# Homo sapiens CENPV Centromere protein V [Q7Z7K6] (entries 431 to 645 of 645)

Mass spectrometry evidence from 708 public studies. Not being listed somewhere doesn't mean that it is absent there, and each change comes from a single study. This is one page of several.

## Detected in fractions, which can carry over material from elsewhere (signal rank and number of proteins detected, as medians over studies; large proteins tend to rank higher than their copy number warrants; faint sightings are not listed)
Huh7 cells, polysomes (Homo sapiens with Dengue virus) — no. 210 of 880 (1 study)
fetal cortex cerebroids, soluble ECM fraction — no. 380 of 2800 (1 study)
frontal cortex, sarkosyl-insoluble fraction — no. 340 of 2100 (1 study)
Huh7 cells, polysomes (Homo sapiens with Zika virus) — no. 240 of 960 (1 study)
MDA-MB-231 cells, nucleus — no. 570 of 4600 (1 study)
coronary artery endothelial cells, nucleus — no. 330 of 1200 (1 study)
SU-DHL-5 cells, chromatin — no. 580 of 3400 (1 study)
HCT116 cells, nucleus — no. 510 of 2700 (1 study)
virions (Zaire ebolavirus with Homo sapiens) — no. 620 of 3300 (1 study)
A549 cells, nucleus — no. 420 of 1500 (1 study)
Huh7 cells, nucleus — no. 820 of 4200 (1 study)
HEK293 cells, chromatin — no. 850 of 4500 (1 study)
HAP1 cells, nucleus — no. 630 of 2400 (1 study)
KBM-7 cells, chromatin — no. 740 of 3200 (1 study)
naive pluripotent stem cells, chromatin — no. 1100 of 5600 (1 study)
SEM cells, cell surface — no. 690 of 2400 (1 study)
fetal cortex cerebroids, insoluble extracellular matrix fraction — no. 730 of 2500 (1 study)
angular gyrus, sarkosyl-insoluble fraction — no. 1300 of 7500 (1 study)
iPSC-derived cortical neurons, insoluble fraction — no. 950 of 3200 (1 study)
NGP cells, plasma membrane — no. 1300 of 5500 (1 study)
AMO-1 cells, cell surface — no. 1000 of 3400 (1 study)
iPSC-derived cardiac fibroblast matrix, decellularized extracellular matrix — no. 1600 of 5700 (1 study)

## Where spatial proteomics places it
nucleus — U2OS cells, NCI-H1568 cells, NCI-H1975 cells, NCI-H2009 cells, NCI-H727 cells, liver, HEK293 cells, SGBS adipocytes, SGBS preadipocytes, iNeurons

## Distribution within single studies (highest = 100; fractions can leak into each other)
liver cancer cell lines 100, pleura cancer cell lines 78, autonomic ganglia cancer cell lines 76, bone cancer cell lines 75, down to biliary tract cancer cell lines 6
HCC1569 cells 100, BT-549 cells 94, HCC1937 cells 77, HCC1954 cells 68, down to SK-BR-3 cells 21
CAL-51 cells 100, MDA-MB-157 cells 85, HCC1419 cells 62, SUM149PT cells 53, down to T47D cells 17
HCC2157 cells 100, HCC1599 cells 85, BT-549 cells 68, HCC1937 cells 66, down to MDA-MB-453 cells 25
cortical neurons 100, neural progenitor cells 90, induced pluripotent stem cells 31
hepatocytes 100, Kupffer cells 27, hepatic stellate cells 13, liver sinusoidal endothelial cells 4
embryoid bodies 100, induced pluripotent stem cells 46, foreskin fibroblasts 7
embryoid bodies 100, embryonic stem cells 59, foreskin fibroblasts 30
embryonic stem cells 100, embryoid bodies 67, foreskin fibroblasts 56
SEM cells cell surface 100, TOM-1 cells cell surface 72, BEL-1 cells cell surface 62, BV-173 cells cell surface 40, down to SUP-B15 cells cell surface 24
NB4 cells 100, MOLM-13 cells 94, RS4;11 cells 88, SET-2 cells 70, down to OCI-AML3 cells 14
COG-LL-317 cells 100, MOLT-3 cells 100, KARPAS-45 cells 97, HPB-ALL cells 92, down to COG-LL-394h cells 11
COR-L24 cells 100, TT cells 51, KYSE-270 cells 39, SU.86.86 cells 28
induced pluripotent stem cells 100, iPSC-derived endothelial cells 21, HUVEC 10
Jurkat cells 100, HEK293T cells 49, SK-N-AS cells 12, CAL-33 cells 6
HEK293T cells 100, HCT116 cells 48, RPE1 cells 17, U2OS cells 12
HuH-1 cells 100, HepG2 cells 90, Hep3B cells 63, SNU-182 cells 59, down to SNU-387 cells 18
NCI-H1975 cells 100, Jurkat cells 68, NCI-H2030 cells 47, K562 cells 43, down to A431 cells 6
PANC-1 cells 100, AsPC-1 cells 33, Panc 10.05 cells 17, MIA PaCa-2 cells 17, down to SW1990 cells 3
Jurkat cells 100, A549 cells 68, HepG2 cells 49, HEK293 cells 48, down to LNCaP cells 7
HuH-1 cells 100, HepG2 cells 89, Hep3B cells 62, SNU-182 cells 58, down to SNU-387 cells 18
astrocytes 100, GIN8 cells 36, GIN31 cells 26
fractions of neural stem cells: nucleus 100, cytosol 13, whole 6
NOMO-1 cells 100, MOLM-16 cells 80, K562 cells 36

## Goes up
human 22Rv1 prostate cancer cells vs human RWPE-1 benign prostate epithelial cells; 22Rv1 prostate cancer cells vs benign RWPE-1 cells, both in MEM: quantified only in 22Rv1 (n=3)
human AC16 cardiomyocyte cell line cells; shRPL3 with RPL3L expression vs parental RPL3-expressing cells, both with doxycycline for 8 days: 1.5× (n=3)
human acute myeloid leukaemia cells; TGS1 knockdown vs control shRNA: 1.6× (n=3)
primary human brain astrocytes cultured from healthy cortical tissue; SARS-CoV-2 infection vs mock: 1.3× (n=3)
primary human brain astrocytes cultured from healthy cortical tissue; HIV-1 and SARS-CoV-2 co-infection vs mock: 1.6× (n=3)
brain organoids derived from human induced pluripotent stem cells; prototypic OROV BeAn infection vs mock: 1.6× (n=3)
brain organoids derived from human induced pluripotent stem cells; novel reassortant OROV infection vs mock: 1.6× (n=3)
human BT-549 breast cancer cells vs human MCF-10A breast epithelial cells; BT-549 triple-negative breast cancer cells vs non-tumorigenic MCF-10A cells: 2.6× (n=9)
human C3A hepatocellular carcinoma cells; 3D culture vs 2D culture: 2.2× (n=3)
human cerebral organoids derived from stem cells; day 25 vs day 0 of differentiation: 1.7× (n=4)
human cerebral organoids derived from stem cells; day 43 vs day 0 of differentiation: 1.6× (n=4)
10-week cortical organoids differentiated from human induced pluripotent stem cells vs human induced pluripotent stem cells (UCLiOO017-A-1 line); cortical organoids (IDMA medium) vs undifferentiated iPSCs: 2.4× (n=3)
embryoid bodies differentiated from human hi12 iPSCs vs human hi12 induced pluripotent stem cells; embryoid bodies vs iPSCs: 2.1× (n=3)
embryoid bodies differentiated from human H9 embryonic stem cells vs human H9 embryonic stem cells; embryoid body differentiation vs undifferentiated stem cells: 1.7× (n=3)
microdissected parenchymal regions of pancreas from pancreatic ductal adenocarcinoma patients; neoplastic parenchyma vs histologically healthy acinar parenchyma: 1.5× (n=9)
human GSC456 glioblastoma stem cells; YRDC knockdown vs control knockdown, both in high threonine medium: 1.4× (n=4)
human HEK293 cells; MRPS27 knockout vs wild type: 2.3× (n=4)
human HEK293 wild-type cells; hypoxia (1% O2, 1 week) vs normoxia (21% O2): 2× (n=3)
human HEK293T cells; cPDS vs untreated: 1.8× (n=5)
human hematopoietic stem cells cultured ex vivo; day 11 vs day 7 of culture: 3.6× (n=4)
human Hep3B hepatoma cells with endogenous PNPLA3 (HiBiT-tagged); PNPLA3-I148M vs wild-type PNPLA3: 1.4× (n=8)
human HT-29 colorectal adenocarcinoma cells; 25 µM mitragynine (24 h) vs DMSO vehicle: 1.6× (n=5)
human HT-29 colorectal adenocarcinoma cells; 50 µM mitragynine (24 h) vs DMSO vehicle: 2.2× (n=5)
human imBMEP-A immortalized bone marrow erythroid progenitor cells; day 7 vs day 0 of differentiation: 1.7× (n=8)
induced hepatocytes differentiated from human iPSCs in culture vs human induced pluripotent stem cells; induced hepatocytes vs iPSCs, both control: 2.2× (n=5)
human hiPSC-derived Ngn2-induced neurons vs human hiPSCs; Ngn2-induced neurons (18 days) vs hiPSCs: 1.7× (n=2)
human iPSC-derived cells carrying doxycycline-inducible NGN2, cultured feeder-free; day 7 of neuronal induction vs undifferentiated iPSCs: 1.6× (n=3)
human iPSC-derived cells carrying doxycycline-inducible NGN2, cultured feeder-free; day 14 of neuronal induction vs undifferentiated iPSCs: 2× (n=3)
human induced pluripotent stem cells 201B7 vs human dermal fibroblasts HDF1388 in culture; iPSC 201B7 vs parental dermal fibroblasts: quantified only in iPSC (n=3)
human KOLF2.1J iPSCs differentiated into neurons in culture; day 3 of neuronal differentiation vs undifferentiated iPSCs: 2× (n=5)
human KOLF2.1J iPSCs differentiated into neurons in culture; day 7 of neuronal differentiation vs undifferentiated iPSCs: 3× (n=5)
human KOLF2.1J iPSCs differentiated into neurons in culture; day 10 of neuronal differentiation vs undifferentiated iPSCs: 2.3× (n=5)
human KOLF2.1J iPSCs differentiated into neurons in culture; day 14 of neuronal differentiation vs undifferentiated iPSCs: 2.5× (n=5); this study has 2 more such comparisons
human NGN3-inducible iPSC-derived neurons (NGN3m line) differentiated in culture; day 5 vs day 0 of doxycycline-induced NGN3 differentiation: 2.1× (n=3)
human NGN3-inducible iPSC-derived neurons (NGN3m line) differentiated in culture; day 5 vs day 3 of doxycycline-induced NGN3 differentiation: 1.5× (n=3)
human Ff-I01 iPSCs differentiated into hepatocyte-like cells in 2D culture; day 7 of differentiation vs day 0 iPSCs: 1.5× (n=3)
human Ff-I01 iPSCs differentiated into hepatocyte-like cells in 2D culture; day 9 of differentiation vs day 0 iPSCs: 1.6× (n=3)
human Ff-I01 iPSCs differentiated into hepatocyte-like cells in 2D culture; day 11 of differentiation vs day 0 iPSCs: 2.1× (n=3)
human Ff-I01 iPSCs differentiated into hepatocyte-like cells in 2D culture; day 13 of differentiation vs day 0 iPSCs: 2.1× (n=3)
human Ff-I01 iPSCs differentiated into hepatocyte-like cells in 2D culture; day 17 of differentiation vs day 0 iPSCs: 2.1× (n=2)
human Jurkat T cells; activation for 6 h vs unstimulated: 1.8× (n=3)
human LUHMES cells differentiated towards neurons in culture; day 15 of differentiation vs day 0, wild type: 2.1× (n=3)
early-stage non-small cell lung cancer tumours; large cell neuroendocrine carcinoma vs adenocarcinoma: 1.5× (n=10)
human MCF7 breast cancer cells; long-term estrogen-deprived (LTED) vs parental, both serum-starved and unstimulated: 3.4× (n=3)
human MCF7 breast cancer cells; tamoxifen-resistant (TAMR) vs parental, both serum-starved and unstimulated: 7.3× (n=3)
human MCF7 breast cancer cells; long-term estrogen-deprived (LTED) cells in their own estrogen-free medium vs parental cells in normal medium: 2.6× (n=3)
human MCF7 breast cancer cells; tamoxifen-resistant (TAMR) cells with 4-hydroxytamoxifen vs parental cells in normal medium: 5× (n=3)
human MCF7 breast cancer cells; long-term estrogen deprivation vs parental regular medium: 3.9× (n=3)
neural progenitor cells differentiated from human induced pluripotent stem cells vs human induced pluripotent stem cells; neural progenitor cells vs pluripotent stem cells: 2.9× (n=6)
3D neural stem cell spheroids derived from human SBAD2 iPSCs by neural induction vs human SBAD2 induced pluripotent stem cells; day 21 neural stem cells vs day 0 iPSCs: 2.4× (n=5)
human OCI-Ly18 diffuse large B cell lymphoma cells; EZH2 inhibitor vs DMSO: 1.9× (n=4)
human OCI-Ly8 diffuse large B cell lymphoma cells; EZH2 inhibitor vs DMSO: 1.6× (n=4)
human PaTu-8902 pancreatic cancer cells; 5 uM brequinar (7 days) vs DMSO: 1.4× (n=3)
human PaTu-8988T pancreatic cancer cells; 5 uM brequinar (24 h) vs DMSO: 1.4× (n=3)
human ReNcell neural stem cells differentiated into neurons; day 8 vs day 0 of neuronal induction, 3D culture: 1.4× (n=2)
human ReNcell neural stem cells differentiated into neurons; day 18 vs day 0 of neuronal induction, 3D culture: 1.5× (n=2)
in vitro differentiated human SGBS adipocytes; 10 µM TBBPA vs DMSO (8 days): 2.1× (n=4)
in vitro differentiated human SGBS adipocytes; 10 µM TCBPA vs DMSO (8 days): 2× (n=4)
human SH-SY5Y neuroblastoma cells; differentiated vs undifferentiated, wild type: 1.7× (n=3)
human pluripotent stem cells differentiating into cerebral organoids; 4 days vs 0 min of differentiation: 2× (n=4)
human pluripotent stem cells differentiating into cerebral organoids; 8 days vs 0 min of differentiation: 2.3× (n=4)
formalin-fixed paraffin-embedded testis biopsies from men with azoospermia; Sertoli cell only syndrome vs obstructive azoospermia with normal spermatogenesis: 2.1× (n=9)
undifferentiated human THP-1 monocytic cells; 20 nm ammonium gold nanoparticles (15 µg/mL, 24 h) vs untreated: 1.6× (n=3)

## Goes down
adrenal gland tissue from children; adrenocortical tumour vs normal adrenal tissue: 3.2× (n=32)
primary B cells isolated from human peripheral blood and cultured; EBV infection (4 days) vs uninfected: 1.3× (n=3)
primary B cells isolated from human peripheral blood and cultured; EBV infection (7 days) vs uninfected: 1.3× (n=3)
human neural stem cells differentiated in culture for 14 days vs human neural stem cells in culture; 14 days of differentiation (PBS) vs undifferentiated: 2.3× (n=3)
embryoid bodies differentiated from human HS980 embryonic stem cells vs human HS980 embryonic stem cells; embryoid body differentiation vs undifferentiated stem cells: 1.5× (n=3)
patient-derived GNS166 glioma stem cells cultured as adherent neural stem cell cultures; 5 µM FRB44 vs untreated: 2× (n=4)
patient-derived GNS166 glioma stem cells cultured as adherent neural stem cell cultures; 5 µM FRB56 vs untreated: 1.9× (n=4)
human HCC827 lung adenocarcinoma cells; gefitinib-resistant HCC827/GR vs parental HCC827: 1.7× (n=3)
human HCT116 colorectal cancer cells; BRG1 knockout after 8 months vs early time point: 1.4× (n=2)
CD34-positive hematopoietic stem cells from mobilized peripheral blood of healthy donors, expanded in vitro; 14 days on 3D PDMS scaffolds vs day 0: 3.6× (n=4)
human induced pluripotent stem cells undergoing hepatogenic differentiation; day 12 of hepatogenic differentiation vs day 0 undifferentiated: 2.5× (n=4)
human induced pluripotent stem cells undergoing hepatogenic differentiation; day 12 of HC3X differentiation vs day 0 undifferentiated: 2.4× (n=4)
human induced pluripotent stem cells undergoing hepatogenic differentiation; day 20 of HC3X differentiation vs day 0 undifferentiated: 2× (n=4)
human Huh7 hepatoma cells; SARS-CoV infection (24 h) vs mock: 1.4× (n=3)
human Huh7 hepatoma cells; SARS-CoV infection (48 h) vs mock: 1.4× (n=3)
ileal biopsies from patients with Crohn's disease; ulcer edge vs paired non-involved tissue: 1.7× (n=8)
H9 human embryonic stem cells differentiating into induced neurons by NGN2 induction; day 1 vs day 0 of neuronal differentiation: 1.4× (n=2)
H9 human embryonic stem cells differentiating into induced neurons by NGN2 induction; day 2 vs day 0 of neuronal differentiation: 1.8× (n=2)
H9 human embryonic stem cells differentiating into induced neurons by NGN2 induction; day 4 vs day 0 of neuronal differentiation: 2.2× (n=2)
H9 human embryonic stem cells differentiating into induced neurons by NGN2 induction; day 6 vs day 0 of neuronal differentiation: 2.1× (n=2)
human iPSC-derived endothelial cells vs human induced pluripotent stem cells; iPSC-derived endothelial cells (day 21) vs undifferentiated iPSCs: 4.2× (n=3)
human induced pluripotent stem cells differentiated into keratinocytes in culture; day 17 of differentiation vs day 0: 2.3× (n=5)
human KGN granulosa tumor cells; PUM2 siRNA vs non-targeting siRNA: 1.5× (n=3)
kidney organoids differentiated from human induced pluripotent stem cells; day 34 vs day 22 of differentiation: 2× (n=3)
RIPA-insoluble protein fraction of human liver tissue; severe alcohol-related hepatitis vs healthy liver: 3× (n=11)
human MDA-MB-231 breast cancer cells; palbociclib (7 days) vs DMSO, in serum-containing medium: 1.7× (n=2)
human MDA-MB-231 breast cancer cells; palbociclib (7 days) vs DMSO, serum-free medium for the last 24 h: 1.5× (n=3)
human MDA-MB-231 triple-negative breast cancer cells; radioresistant vs parental (radiosensitive): 5.8× (n=3)
human pancreatic ductal adenocarcinoma cells; sotorasib (5 days) vs DMSO: 2.3× (n=3)
pancreatic cells differentiated in vitro from human embryonic stem cell line HUES8; day 59 duct-like organoids vs day 13 pancreatic progenitors: 2.5× (n=3)
human induced pluripotent stem cell-derived retinal pigment epithelium monolayers; 48 h after enzymatic dissociation vs undissociated monolayer: 1.6× (n=3)
human RPE1 cells arrested in G1 with palbociclib; palbociclib 6 days vs 2 days: 1.4× (n=3)
human RPE1 cells arrested in G1 with palbociclib; palbociclib alone (enlarged) vs palbociclib plus Torin1 for 6 days: 1.7× (n=3)
PMA-differentiated human THP-1 macrophages vs human THP-1 cells; PMA-differentiated M0 macrophages vs undifferentiated THP-1 monocytes: 1.7× (n=3)
human WI-38 fibroblast cells; aging vs control: 1.6×

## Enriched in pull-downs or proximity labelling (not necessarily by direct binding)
streptavidin pull-downs of BioID-labelled proteins from human Flp-In T-REx 293 cells; RPAP3 BioID vs EGFP BioID, with FBS: 2.6× (n=3)
streptavidin pull-downs of BioID-labelled proteins from human Flp-In T-REx 293 cells; RPAP3 BioID vs EGFP BioID, starvation: 3.3× (n=3)
streptavidin pull-downs of BioID-labelled proteins from human Flp-In T-REx 293 cells; UXT BioID vs EGFP BioID, with FBS: 7.9× (n=3)
streptavidin pull-downs of BioID-labelled proteins from human Flp-In T-REx 293 cells; UXT BioID vs EGFP BioID, starvation: 7.7× (n=3)
tagged-bait pull-downs from human Flp-In T-REx 293 cells; ADAR1 p110 wild-type bait vs GFP control bait, no interferon: quantified only in p110 WT untreated (n=3)
tagged-bait pull-downs from human Flp-In T-REx 293 cells; ADAR1 p150 wild-type bait vs GFP control bait, no interferon: quantified only in p150 WT untreated (n=2)
tagged-bait pull-downs from human Flp-In T-REx 293 cells; ADAR1 p110 wild-type bait vs GFP control bait, interferon treated: quantified only in p110 WT IFN (n=3)
tagged-bait pull-downs from human Flp-In T-REx 293 cells; ADAR1 p150 wild-type bait vs GFP control bait, interferon treated: quantified only in p150 WT IFN (n=3)
anti-DDX5 immunoprecipitates from human HCT116 cells; DDX5 IP vs IgG IP, SINV-infected: quantified only in SINV DDX5 (n=3)
anti-GFP pull-downs from human HCT116 cells; UTP4-GFP pull-down vs control: 4.3× (n=3)
anti-GFP pull-downs from human HCT116 cells; RPS3A-GFP pull-down vs untagged control: 5.3× (n=3)
APEX2 proximity-labelling streptavidin pull-downs from human HEK293 Flp-In T-REx cells; APEX2-ULK1 vs APEX2 alone, both with FIP200 siRNA: 3× (n=3)
anti-Flag pull-downs from human HEK293 cells stably expressing Flag vector or Flag-GNL3; Flag-GNL3 pull-down vs Flag vector control pull-down: quantified only in Flag-GNL3 (n=3)
streptavidin pull-downs of biotinylated proteins from human Flp-In T-REx 293 cells expressing TurboID fusions; TurboID-TMEM192 vs cytosolic TurboID-NES, both after starvation and replenishment: 2.7× (n=3)
streptavidin pull-downs of biotinylated proteins from human HEK293T cells; N-terminal BirA-PAX3-FOXO1 proximity labelling vs BirA alone: 6.1× (n=4)
streptavidin pull-downs of biotinylated proteins from human HEK293T cells; C-terminal BirA-PAX3-FOXO1 proximity labelling vs BirA alone: 7× (n=4)
anti-GFP chromatin pull-downs from human HEK293T cells with doxycycline-induced GFP-tagged protein; ZBTB11-GFP pull-down vs GFP alone: quantified only in ZBTB11-GFP (n=2)
anti-GFP pull-downs from human HEK293T cells expressing EGFP-RBM10 vs anti-GFP pull-downs from human HEK293T cells expressing EGFP; EGFP-RBM10 pull-down vs EGFP alone, both untreated: quantified only in RBM10 untreated (n=3)
streptavidin pull-downs of biotinylated proteins from human HEK293 T-REx cells expressing miniTurboID-V5; PRICKLE3 miniTurboID vs miniTurboID alone: 3.3× (n=5)
anti-EVI1 RIME pull-downs from human HNT34 cells; EVI1 pull-down vs IgG control: quantified only in EVI1 pull-down (n=2)
anti-GFP pull-downs from human iPSC-derived neurons; wild-type FUS-eGFP pull-down vs untargeted control pull-down: quantified only in FUS WT (n=3)
anti-GFP pull-downs from human iPSC-derived neurons; P525L FUS-eGFP pull-down vs untargeted control pull-down: quantified only in FUS P525L (n=3)
anti-TBC1D4 immunoprecipitates from human skeletal muscle; anti-TBC1D4 pull-down (basal) vs control IgG: 3.6× (n=4)
anti-TBC1D4 immunoprecipitates from human skeletal muscle; anti-TBC1D4 pull-down (insulin-stimulated) vs control IgG: 2.9× (n=4)
streptavidin pull-downs after antibody-targeted ProtA-Turbo biotinylation in human U937 cells; H3K9me3-targeted ProtA-Turbo vs IgG-targeted control: 3.9× (n=3)
anti-EVI1 RIME pull-downs from human UCSD/AML1 cells; EVI1 pull-down vs IgG control: quantified only in EVI1 pull-down (n=2)

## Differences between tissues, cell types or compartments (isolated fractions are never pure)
Homo sapiens CD4+ T cells; nucleus vs cytosol, resting cells: 8.8× higher (n=3)
cortical brain tissue of healthy adult humans; isolated cerebral vessels vs bulk cortical tissue: 3.9× higher (n=4)
Homo sapiens cultured cells; nucleus vs cytoplasm in mock-infected cells: 300× higher (n=4)
laser-microdissected epithelial cells from human fallopian tube lesions and high-grade serous carcinoma; FOXJ1-positive vs FOXJ1-negative epithelium: 2× lower (n=25)
Homo sapiens; fibroblasts vs iPSCs: 5.6× lower (n=3)
Homo sapiens; foreskin fibroblasts vs H9 embryonic stem cells: 2× lower (n=3)
Homo sapiens; foreskin fibroblasts vs HS980 embryonic stem cells: 1.8× lower (n=3)
Homo sapiens; immortalized HCMEC/D3 cells vs primary HBMVEC: 2.6× higher (n=3)
Homo sapiens HEK293F cells; nuclear fraction vs cytoplasmic fraction: 35× higher (n=4)
Homo sapiens; hepatic stellate cells vs hepatocytes: 7.5× lower (n=3)
Homo sapiens; HepG2 cells vs PH5CH hepatocytes: 1.7× higher (n=3)
Homo sapiens; HT-29 cells vs iPSCs: 1.4× lower (n=3)
Homo sapiens; Huh-7 Lunet hepatoma cells vs HEK293 cells: quantified only in Huh-7 Lunet (n=4)
Homo sapiens; HUVECs vs iPSCs: 6.6× lower (n=3)
Homo sapiens iPSC-derived cortical neurons; neurites vs somata, wild-type ZNF804A: 3.4× lower (n=5)
extracellular vesicles from conditioned medium of human Jurkat cells; 30,000 g pellet vs 10,000 g pellet: 2× lower (n=3)
Homo sapiens; liver sinusoidal endothelial cells vs hepatocytes: 27× lower (n=3)
Homo sapiens; MCF-7 vs HEK293 cells: 1.7× lower (n=3)
human neural stem cells; nucleus vs whole cell input: 13× higher (n=4)
human neural stem cells; nucleus vs cytosol: 7.3× higher (n=4)
Homo sapiens; hSYN1::dTomato+ neurons vs SOX2::EGFP+ progenitors at day 40: 1.5× higher (n=3)
Homo sapiens; PC3 vs 22RV1 cells, both vehicle controls in full medium: quantified only in 22RV1 control (n=2)
Homo sapiens cell surface; RS4;11 B-ALL cells vs EBV B lymphoblastoid cells: quantified only in EBV B cells (n=3)
formalin-fixed paraffin-embedded mid-gestation human fetal brain tissue (14-16 gestational weeks); spinal cord vs cerebral cortex: 3.4× lower (n=6)

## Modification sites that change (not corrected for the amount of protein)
K11 acetylation (Q7Z7K6): human HAP1 cells; MS-275 (3 µM, 24 h) vs untreated: 3.2× higher (n=3)
K63 acetylation (Q7Z7K6): human HAP1 cells; HDAC3 knockout with catalytically inactive HDAC3 vs wild type: 1.4× higher (n=3)
S129 phosphorylation (Q7Z7K6): human BL-2 Burkitt lymphoma cells; 30 min anti-IgM stimulation vs unstimulated, both with DMSO solvent: 2.2× lower (n=2)
S30 phosphorylation (Q7Z7K6): human MIA PaCa-2 cells; 10% serum (10 min) vs untreated: 15× lower (n=4)
S45 phosphorylation (Q7Z7K6): human pluripotent stem cells differentiating into cerebral organoids; 4 days vs 0 min of differentiation: 1.6× higher (n=4)
S45 phosphorylation (Q7Z7K6): human pluripotent stem cells differentiating into cerebral organoids; 8 days vs 0 min of differentiation: 1.8× higher (n=4)
S47 phosphorylation (Q7Z7K6): human BL-2 Burkitt lymphoma cells; 30 min anti-IgM stimulation vs unstimulated, both with DMSO solvent: 1.9× higher (n=2)
S47 phosphorylation (Q7Z7K6): human BL-2 Burkitt lymphoma cells; rapamycin vs DMSO, both with anti-IgM: 1.9× higher (n=2)
S47 phosphorylation (Q7Z7K6): human PANC-1 pancreatic carcinoma cells; vvDD-IL2 vaccinia virus infection vs mock: 2.1× higher (n=4)
S47 phosphorylation (Q7Z7K6): human retinal pigment epithelial cells; okadaic acid vs untreated: 2.2× higher (n=3)
S47 phosphorylation (Q7Z7K6): human pluripotent stem cells differentiating into cerebral organoids; 4 days vs 0 min of differentiation: 2.3× higher (n=4)
S47 phosphorylation (Q7Z7K6): human pluripotent stem cells differentiating into cerebral organoids; 8 days vs 0 min of differentiation: 2.8× higher (n=4)
S51 phosphorylation (Q7Z7K6): human pluripotent stem cells differentiating into cerebral organoids; 8 days vs 0 min of differentiation: 2.7× higher (n=4)
S61 phosphorylation (Q7Z7K6): human BL-2 Burkitt lymphoma cells; 30 min anti-IgM stimulation vs unstimulated, both with DMSO solvent: 1.5× lower (n=2)
T101 phosphorylation (Q7Z7K6): human skin-derived mast cells cultured from skin; SCF (8 min) vs untreated: 4.7× higher (n=3)
T101 phosphorylation (Q7Z7K6): human skin-derived mast cells cultured from skin; SCF (30 min) vs untreated: 9.1× higher (n=3)
T101 phosphorylation (Q7Z7K6): human skin-derived mast cells cultured from foreskin tissue; SCF (8 min) vs untreated: 4.7× higher (n=3)
T101 phosphorylation (Q7Z7K6): human skin-derived mast cells cultured from foreskin tissue; SCF (30 min) vs untreated: 9.1× higher (n=3)
T101 phosphorylation (Q7Z7K6): human pluripotent stem cells differentiating into cerebral organoids; 4 days vs 0 min of differentiation: 1.5× higher (n=4)
T101 phosphorylation (Q7Z7K6): human pluripotent stem cells differentiating into cerebral organoids; 8 days vs 0 min of differentiation: 1.5× higher (n=4)